Os06g0550000 protein (Os06g0550000) in Oryza sativa

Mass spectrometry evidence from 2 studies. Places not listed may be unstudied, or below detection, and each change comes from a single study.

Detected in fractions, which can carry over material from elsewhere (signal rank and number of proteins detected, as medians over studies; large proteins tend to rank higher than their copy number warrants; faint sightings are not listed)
- mature grain, starch granules; no. 88 of 1200 (1 study)
- leaf sheath, plasma membrane; no. 260 of 1900 (1 study)
- leaf, plasma membrane; no. 360 of 2000 (1 study)
- etiolated seedling, plasma membrane; no. 320 of 1500 (1 study)